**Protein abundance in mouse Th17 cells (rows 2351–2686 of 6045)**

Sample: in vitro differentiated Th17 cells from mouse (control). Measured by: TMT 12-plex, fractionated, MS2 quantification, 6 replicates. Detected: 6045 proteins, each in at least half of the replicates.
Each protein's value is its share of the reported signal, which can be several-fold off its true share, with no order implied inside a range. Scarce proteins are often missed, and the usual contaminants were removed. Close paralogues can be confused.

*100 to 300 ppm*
  A430005L14Rik, UPF0688 protein C1orf174 homolog
  Aak1, AP2-associated protein kinase 1
  Abcb8, Mitochondrial potassium channel ATP-binding subunit
  Acap1, Arf-GAP with coiled-coil, ANK repeat and PH domain-containing protein 1
  Acbd3, Golgi resident protein GCP60
  Ahcyl2, Putative adenosylhomocysteinase 3
  Aim1, Crystallin beta-gamma domain-containing 1
  Ak4, Adenylate kinase 4, mitochondrial
  Akr1c18, Aldo-keto reductase family 1 member C18
  Aldh3a2, Aldehyde dehydrogenase
  Alyref, THO complex subunit 4
  Amfr, E3 ubiquitin-protein ligase AMFR
  Anapc2, Anaphase-promoting complex subunit 2
  Ano6, Anoctamin-6
  Ap3s1, AP-3 complex subunit sigma-1
  Ap5z1, AP-5 complex subunit zeta-1
  Apbb1ip, Amyloid beta A4 precursor protein-binding family B member 1-interacting protein
  Araf, Serine/threonine-protein kinase A-Raf
  Arf3, ADP-ribosylation factor 3
  Arfgap3, ADP-ribosylation factor GTPase-activating protein 3
  Arhgap15, Rho GTPase-activating protein 15
  Armc1, Armadillo repeat-containing protein 1
  Armc8, Armadillo repeat containing 8, isoform CRA_b
  Arpp19, cAMP-regulated phosphoprotein 19
  Aspm, Abnormal spindle-like microcephaly-associated protein homolog
  Atf7ip, Activating transcription factor 7-interacting protein 1
  Atn1, Atrophin-1
  Atp5me, ATP synthase F(0) complex subunit e, mitochondrial
  Atp6v1h, V-type proton ATPase subunit H
  Atxn10, Ataxin-10
  Babam2, BRISC and BRCA1-A complex member 2
  Bcat2, Branched-chain-amino-acid aminotransferase, mitochondrial
  Bcl10, B-cell lymphoma/leukemia 10
  Bles03, UPF0696 protein C11orf68 homolog
  Blmh, Bleomycin hydrolase
  Brix1, Ribosome biogenesis protein BRX1 homolog
  Casp8, Caspase-8
  Cbfb, Core-binding factor subunit beta
  Ccdc86, Coiled-coil domain-containing protein 86
  Ccnk, Cyclin-K
  Cd3e, T-cell surface glycoprotein CD3 epsilon chain
  Cdan1, Codanin-1
  Cdk19, Cyclin-dependent kinase 19
  Cdkn2aipnl, CDKN2AIP N-terminal-like protein
  Cdyl, Chromodomain Y-like protein
  Cdyl2, Chromodomain Y-like protein 2
  Celf1, CUGBP Elav-like family member 1
  Cemip2, Cell surface hyaluronidase
  Cenpa, Histone H3-like centromeric protein A
  Cep295, Centrosomal protein of 295 kDa
  Chlsn, Cholesin
  Chmp7, Charged multivesicular body protein 7
  Clk3, Dual specificity protein kinase CLK3
  Clp1, Polyribonucleotide 5'-hydroxyl-kinase Clp1
  Clptm1, Putative lipid scramblase CLPTM1
  Cmas, Cytidine monophospho-N-acetylneuraminic acid synthetase
  Cmpk1, UMP-CMP kinase
  Cnot6l, CCR4-NOT transcription complex subunit 6-like
  Cog4, Conserved oligomeric Golgi complex subunit 4
  Col1a1, Collagen alpha-1(I) chain
  Cope, Coatomer subunit epsilon
  Cpd, Carboxypeptidase D
  Cpsf2, Cleavage and polyadenylation specificity factor subunit 2
  Csnk1a1, Casein kinase I isoform alpha
  Cst7, Cystatin-F
  Ctsz, Cathepsin Z
  Custos, Protein CUSTOS
  Cwc25, Pre-mRNA-splicing factor CWC25 homolog
  Cyp2s1, Cytochrome P450 2S1
  Daxx, Death domain-associated protein 6
  Denr, Density-regulated protein
  Dgke, Diacylglycerol kinase epsilon
  Dhodh, Dihydroorotate dehydrogenase (quinone), mitochondrial
  Dhx33, ATP-dependent RNA helicase DHX33
  Diaph3, Protein diaphanous homolog 3
  Dicer1, Endoribonuclease Dicer
  Dip2b, Disco-interacting protein 2 homolog B
  Dlat, Dihydrolipoyllysine-residue acetyltransferase component of pyruvate dehydrogenase complex, mitochondrial
  Dnaaf5, Dynein axonemal assembly factor 5
  Dnaja3, DnaJ homolog subfamily A member 3, mitochondrial
  Dnajb4, DnaJ homolog subfamily B member 4
  Dnajc5, DnaJ homolog subfamily C member 5
  Dpp9, Dipeptidyl peptidase 9
  Dus3l, tRNA-dihydrouridine(47) synthase
  Ehmt1, Histone-lysine N-methyltransferase EHMT1
  Eif2b5, Translation initiation factor eIF2B subunit epsilon
  Eif3m, Eukaryotic translation initiation factor 3 subunit M
  Elmo2, Engulfment and cell motility protein 2
  Emc3, ER membrane protein complex subunit 3
  Eml2, Echinoderm microtubule-associated protein-like 2
  Eno3, Beta-enolase
  Espn, Espin
  Fam76b, Protein FAM76B
  Farp1, FERM, ARHGEF and pleckstrin domain-containing protein 1
  Fars2, Phenylalanine--tRNA ligase, mitochondrial
  Fau, Ubiquitin-like FUBI-ribosomal protein eS30 fusion protein
  Fchsd2, F-BAR and double SH3 domains protein 2
  Fkbp15, FK506-binding protein 15
  Fxr2, Fragile X mental retardation syndrome-related protein 2
  G3bp2, Ras GTPase-activating protein-binding protein 2
  Galnt1, Polypeptide N-acetylgalactosaminyltransferase 1
  Galnt5, Polypeptide N-acetylgalactosaminyltransferase 5
  Gatb, Glutamyl-tRNA(Gln) amidotransferase subunit B, mitochondrial
  Gba1, Lysosomal acid glucosylceramidase
  Gbe1, 1,4-alpha-glucan-branching enzyme
  Ggct, Gamma-glutamylcyclotransferase
  Gle1, mRNA export factor GLE1
  Gmppb, Mannose-1-phosphate guanylyltransferase catalytic subunit beta
  Golga4, Golgin subfamily A member 4
  Golim4, Golgi integral membrane protein 4
  Gpatch8, G patch domain-containing protein 8
  Gpkow, G-patch domain and KOW motifs-containing protein
  Grk6, G protein-coupled receptor kinase 6
  Grpel1, GrpE protein homolog 1, mitochondrial
  Grsf1, G-rich sequence factor 1
  Gsto1, Glutathione S-transferase omega-1
  Gtf2e1, General transcription factor IIE subunit 1
  Gtf2f2, General transcription factor IIF subunit 2
  Guf1, Translation factor Guf1, mitochondrial
  H2-K1, H-2 class I histocompatibility antigen, K-B alpha chain
  Habp2, Hyaluronan-binding protein 2
  Hagh, Hydroxyacylglutathione hydrolase, mitochondrial
  Hdhd5, Haloacid dehalogenase-like hydrolase domain-containing 5
  Hectd3, E3 ubiquitin-protein ligase HECTD3
  Hmbs, Porphobilinogen deaminase
  Hmg20a, High mobility group protein 20A
  Hsd17b7, 3-keto-steroid reductase/17-beta-hydroxysteroid dehydrogenase 7
  Idi1, Isopentenyl-diphosphate Delta-isomerase 1
  Ikzf4, Zinc finger protein Eos
  Ino80, Chromatin-remodeling ATPase INO80
  Insr, Insulin receptor
  IntS13, Integrator complex subunit 13
  Ints9, Integrator complex subunit 9
  Ipo9, Importin-9
  Irf2, Interferon regulatory factor 2
  Irf3, Interferon regulatory factor 3
  Iscu, Iron-sulfur cluster assembly enzyme ISCU
  Itpa, Inosine triphosphate pyrophosphatase
  Ivd, Isovaleryl-CoA dehydrogenase, mitochondrial
  Kat7, Histone acetyltransferase KAT7
  Kdm1b, Lysine-specific histone demethylase 1B
  Khnyn, Protein KHNYN
  Kin, DNA/RNA-binding protein KIN17
  Kmt2b, Histone-lysine N-methyltransferase 2B
  Lemd3, Inner nuclear membrane protein Man1
  Lims1, LIM and senescent cell antigen-like-containing domain protein 1
  Lpcat3, Lysophospholipid acyltransferase 5
  Lsm2, U6 snRNA-associated Sm-like protein LSm2
  Lsm6, U6 snRNA-associated Sm-like protein LSm6
  Mapkapk2, MAP kinase-activated protein kinase 2
  Mapkapk3, MAP kinase-activated protein kinase 3
  Mastl, Serine/threonine-protein kinase greatwall
  Mat2b, Methionine adenosyltransferase 2 subunit beta
  Mccc2, Methylcrotonoyl-CoA carboxylase beta chain, mitochondrial
  Mcmbp, Mini-chromosome maintenance complex-binding protein
  Med14, Mediator of RNA polymerase II transcription subunit 14
  Med24, Mediator of RNA polymerase II transcription subunit 24
  Memo1, Protein MEMO1
  Mix23, Protein MIX23
  Mospd2, Motile sperm domain-containing protein 2
  Mpc1, Mitochondrial pyruvate carrier 1
  Mrm3, rRNA methyltransferase 3, mitochondrial
  Mrpl11, Large ribosomal subunit protein uL11m
  Mrpl2, Large ribosomal subunit protein uL2m
  Mrpl4, Large ribosomal subunit protein uL4m
  Mrpl43, Large ribosomal subunit protein mL43
  Mrps34, Small ribosomal subunit protein mS34
  Mrps9, Small ribosomal subunit protein uS9m
  Msl2, E3 ubiquitin-protein ligase MSL2
  Msto1, Protein misato homolog 1
  Mtch2, Mitochondrial carrier homolog 2
  Mtmr3, Phosphatidylinositol-3,5-bisphosphate 3-phosphatase MTMR3
  Mydgf, Myeloid-derived growth factor
  Myg1, MYG1 exonuclease
  Myof, Myoferlin
  Naa10, N-alpha-acetyltransferase 10
  Naa20, N-alpha-acetyltransferase 20
  Naca, Nascent polypeptide-associated complex subunit alpha, muscle-specific form
  Ncbp1, Nuclear cap-binding protein subunit 1
  Ncln, BOS complex subunit NCLN
  Ncor2, Nuclear receptor corepressor 2
  Ncs1, Neuronal calcium sensor 1
  Ndufab1, Acyl carrier protein, mitochondrial
  Ndufb1, NADH dehydrogenase [ubiquinone] 1 beta subcomplex subunit 1
  Ndufc2, NADH dehydrogenase [ubiquinone] 1 subunit C2
  Necap2, Adaptin ear-binding coat-associated protein 2
  Nelfcd, Negative elongation factor D
  Nfil3, Nuclear factor interleukin-3-regulated protein
  Nin, Ninein
  Nit2, Omega-amidase NIT2
  Noa1, Nitric oxide-associated protein 1
  Noc4l, Nucleolar complex protein 4 homolog
  Npepl1, Probable aminopeptidase NPEPL1
  Nsd1, Histone-lysine N-methyltransferase, H3 lysine-36 specific
  Nsdhl, Sterol-4-alpha-carboxylate 3-dehydrogenase, decarboxylating
  Nsun5, 28S rRNA (cytosine-C(5))-methyltransferase
  Nucb2, Nucleobindin-2
  Nudt12, NAD-capped RNA hydrolase NUDT12
  Nup85, Nuclear pore complex protein Nup85
  Oga, Protein O-GlcNAcase
  Otud4, OTU domain-containing protein 4
  Otulin, Ubiquitin thioesterase otulin
  Pam16, Mitochondrial import inner membrane translocase subunit TIM16
  Patl1, Protein PAT1 homolog 1
  Pcf11, Pre-mRNA cleavage complex 2 protein Pcf11
  Pdcd6, Programmed cell death protein 6
  Pdpr, Pyruvate dehydrogenase phosphatase regulatory subunit, mitochondrial
  Peak1, Inactive tyrosine-protein kinase PEAK1
  Pepd, Xaa-Pro dipeptidase
  Pfdn6, Prefoldin subunit 6
  Pggt1b, Geranylgeranyl transferase type-1 subunit beta
  Phf6, PHD finger protein 6
  Pik3ap1, Phosphoinositide 3-kinase adapter protein 1
  Pik3c3, Phosphatidylinositol 3-kinase catalytic subunit type 3
  Pin4, Peptidyl-prolyl cis-trans isomerase NIMA-interacting 4
  Plekha5, Pleckstrin homology domain-containing, family A member 5
  Pmpcb, Mitochondrial-processing peptidase subunit beta
  Poglut1, Protein O-glucosyltransferase 1
  Poldip2, Polymerase delta-interacting protein 2
  Polr1e, DNA-directed RNA polymerase I subunit RPA49
  Polr2e, DNA-directed RNA polymerases I, II, and III subunit RPABC1
  Polr2f, DNA-directed RNA polymerases I, II, and III subunit RPABC2
  Ppan, Suppressor of SWI4 1 homolog
  Ppat, Amidophosphoribosyltransferase
  Ppie, Peptidyl-prolyl cis-trans isomerase E
  Ppp1r21, Protein phosphatase 1 regulatory subunit 21
  Ppp2cb, Serine/threonine-protein phosphatase 2A catalytic subunit beta isoform
  Ppp2r1b, Serine/threonine-protein phosphatase 2A 65 kDa regulatory subunit A beta isoform
  Ppp6r1, Serine/threonine-protein phosphatase 6 regulatory subunit 1
  Ppp6r3, Serine/threonine-protein phosphatase 6 regulatory subunit 3
  Ppt1, Palmitoyl-protein thioesterase 1
  Prc1, Protein regulator of cytokinesis 1
  Prkaca, cAMP-dependent protein kinase catalytic subunit alpha
  Psmd9, 26S proteasome non-ATPase regulatory subunit 9
  Psrc1, Proline/serine-rich coiled-coil protein 1
  Ptgfrn, Prostaglandin F2 receptor negative regulator
  Ptpn23, Tyrosine-protein phosphatase non-receptor type 23
  Ptprf, Receptor-type tyrosine-protein phosphatase F
  Pus7, Pseudouridylate synthase 7 homolog
  Pycard, Apoptosis-associated speck-like protein containing a CARD
  Rab35, Ras-related protein Rab-35
  Rabgef1, Rab5 GDP/GTP exchange factor
  Rabggta, Geranylgeranyl transferase type-2 subunit alpha
  Rad23a, UV excision repair protein RAD23 homolog A
  Ranbp1, Ran-specific GTPase-activating protein
  Ranbp9, Ran-binding protein 9
  Rbm12b1, RNA-binding protein 12B-A
  Rex1bd, Required for excision 1-B domain-containing protein
  Rfx7, DNA-binding protein RFX7
  Rigi, Antiviral innate immune response receptor RIG-I
  Rpl11, Large ribosomal subunit protein uL5
  Rpl18, Large ribosomal subunit protein eL18
  Rpl27a, Large ribosomal subunit protein uL15
  Rpl38, Large ribosomal subunit protein eL38
  Rpl9, Large ribosomal subunit protein uL6
  Rprd1b, Regulation of nuclear pre-mRNA domain-containing protein 1B
  Rps17, Small ribosomal subunit protein eS17
  Rps6ka1, Ribosomal protein S6 kinase alpha-1
  Rrp8, Ribosomal RNA-processing protein 8
  Runx3, Runt-related transcription factor 3
  S100a13, Protein S100-A13
  Sacs, Sacsin
  Samsn1, SAM domain-containing protein SAMSN-1
  Sap130, Histone deacetylase complex subunit SAP130
  Sap30, Histone deacetylase complex subunit SAP30
  Sars2, Serine--tRNA ligase, mitochondrial
  Scaf1, Splicing factor, arginine/serine-rich 19
  Scfd2, Sec1 family domain-containing protein 2
  Sdcbp, Syntenin-1
  Sdf2l1, Stromal cell-derived factor 2-like protein 1
  Sdr39u1, Epimerase family protein SDR39U1
  Sec23b, Protein transport protein Sec23B
  Serpinb5, Serpin B5
  Setd1a, Histone-lysine N-methyltransferase SETD1A
  Setx, Probable helicase senataxin
  Sfxn3, Sideroflexin-3
  Sh3d21, SH3 domain-containing protein 21
  Sh3gl1, Endophilin-A2
  Shmt1, Serine hydroxymethyltransferase, cytosolic
  Skic2, Superkiller complex protein 2
  Slamf7, SLAM family member 7
  Slc12a7, Solute carrier family 12 member 7
  Slc16a1, Monocarboxylate transporter 1
  Slc1a5, Neutral amino acid transporter B(0)
  Smg6, Telomerase-binding protein EST1A
  Smg7, Nonsense-mediated mRNA decay factor SMG7
  Snrnp35, U11/U12 small nuclear ribonucleoprotein 35 kDa protein
  Snrpg, Small nuclear ribonucleoprotein G
  Snx27, Sorting nexin-27
  Sp100, Nuclear autoantigen Sp-100
  Spart, Spartin
  Spn, Leukosialin
  Sri, Sorcin
  Srsf4, Serine/arginine-rich splicing factor 4
  Steep1, STING ER exit protein
  Stx12, Syntaxin-12
  Stx8, Syntaxin-8
  Sumo2, Small ubiquitin-related modifier 2
  Taf3, Transcription initiation factor TFIID subunit 3
  Taf9, Transcription initiation factor TFIID subunit 9
  Tbce, Tubulin-specific chaperone E
  Tcf7, Transcription factor 7
  Tdp1, Tyrosyl-DNA phosphodiesterase 1
  Tecr, Very-long-chain enoyl-CoA reductase
  Tlk2, Serine/threonine-protein kinase tousled-like 2
  Tmem30a, Cell cycle control protein 50A
  Tnrc6b, Trinucleotide repeat-containing gene 6B protein
  Tomm40, Mitochondrial import receptor subunit TOM40 homolog
  Trabd, TraB domain-containing protein
  Trappc11, Trafficking protein particle complex subunit 11
  Trim32, E3 ubiquitin-protein ligase TRIM32
  Trim33, E3 ubiquitin-protein ligase TRIM33
  Trmt5, tRNA (guanine(37)-N(1))-methyltransferase
  Tsc22d4, TSC22 domain family protein 4
  Ttc3, E3 ubiquitin-protein ligase TTC3
  Tut1, Speckle targeted PIP5K1A-regulated poly(A) polymerase
  Uba6, Ubiquitin-like modifier-activating enzyme 6
  Ube2i, SUMO-conjugating enzyme UBC9
  Ubn2, Ubinuclein-2
  Ubp1, Upstream-binding protein 1
  Ubxn8, UBX domain-containing protein 8
  Ufm1, Ubiquitin-fold modifier 1
  Usf2, Upstream stimulatory factor 2
  Utp23, rRNA-processing protein UTP23 homolog
  Vasp, Vasodilator-stimulated phosphoprotein
  Was, Actin nucleation-promoting factor WAS
  Washc5, WASH complex subunit 5
  Wdr44, WD repeat-containing protein 44
  Wdr6, tRNA (34-2'-O)-methyltransferase regulator WDR6
  Xpo6, Exportin-6
  Xrcc1, DNA repair protein XRCC1
  Zmym2, Zinc finger MYM-type protein 2
  Znf281, Zinc finger protein 281
  Znf512b, Zinc finger protein 512B
  Znf800, Zinc finger protein 800
  Zranb2, Zinc finger Ran-binding domain-containing protein 2